# Gpx7 Glutathione peroxidase, Rattus norvegicus

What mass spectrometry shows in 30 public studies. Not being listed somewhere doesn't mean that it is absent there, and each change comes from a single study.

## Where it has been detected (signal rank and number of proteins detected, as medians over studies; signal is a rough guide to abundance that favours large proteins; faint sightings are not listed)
bone marrow mesenchymal stromal cells  #700 of 7300 (1 study)
cardiac fibroblasts  #650 of 2800 (1 study)
submandibular gland  #850 of 4700 (1 study)
R28 cells  #860 of 4200 (1 study)
ovary  #740 of 2400 (1 study)
Sertoli cells  #1100 of 4400 (1 study)
glomerulus  #1400 of 6200 (1 study)
biotube graft  #690 of 1600 (1 study)
cardiomyocytes  #1200 of 4000 (3 studies, 1100 to 1400)
lung  #1800 of 7600 (2 studies, 1700 to 1900)
atrial cardiomyocytes  #1600 of 4400 (1 study)
astrocytes  #1800 of 3700 (1 study)
cardiomyocyte-neuron co-culture  #1600 of 2500 (1 study)
RCS cells  #2100 of 3400 (1 study)
skeletal muscle  #2200 of 3400 (1 study)
heart  #3000 of 6400 (3 studies, 1900 to 3100)
left ventricle  #3500 of 5400 (1 study)
right ventricle  #3500 of 5300 (1 study)
right atrium  #3600 of 5700 (1 study)
left atrium  #3700 of 5600 (1 study)
neurointermediate lobe of pituitary  #4300 of 7400 (2 studies, 4100 to 4500)
kidney tubules  #4000 of 5900 (1 study)
heart primordium  #4600 of 7200 (1 study)
spinal cord  #4600 of 6900 (2 studies, 4400 to 4700)
primitive heart tube  #4900 of 7100 (1 study)

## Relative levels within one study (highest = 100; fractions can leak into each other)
lung 100, skeletal muscle 60, kidney 28, testis 21
tumor cell spheroids 100, angiotumoroids 71, microvascular fragment spheroids 41

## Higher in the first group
angiotumoroids of primary rat breast tumor cells co-cultured with adipose-derived microvascular fragments in low-attachment culture vs spheroids of rat adipose-derived microvascular fragments grown in low-attachment culture | angiotumoroid (tumor cells plus microvascular fragments) vs microvascular fragment spheroid | 1.8× (n=4)
hearts of young Sprague-Dawley rats, males and females pooled | doxorubicin vs saline | 1.8× (n=6)
neonatal rat ventricular myocytes in culture | Tbx18 transduction vs GFP transduction | 1.7× (n=5)

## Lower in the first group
membrane-enriched fraction of rat L6 myoblast cell line differentiated into myotubes | 7-day myotubes vs undifferentiated myoblasts | 1.4× (n=3)

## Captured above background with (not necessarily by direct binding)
RFP-Trap pull-downs from neonatal rat ventricular myocytes | PDE3A2-mCherry pull-down vs mCherry alone | quantified only in PDE3A2 bait (n=3)

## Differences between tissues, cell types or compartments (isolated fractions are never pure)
Rattus norvegicus | cardiac fibroblasts vs cardiomyocytes | 2.1× higher (n=3)
femoral bone tissue of rats | defect callus with scaffold vs contralateral bone, non-diabetic rats, 21 days | 2× higher (n=4)
femoral bone tissue of rats | defect callus with scaffold vs contralateral bone, diabetic rats, 21 days | 1.8× higher (n=4)
Rattus norvegicus | tubules vs glomeruli, after ex vivo perifusion | 15× lower (n=3)
Rattus norvegicus | lung vs kidney | 3.3× higher (n=4)
Rattus norvegicus | leg muscle vs kidney | 2.4× higher (n=4)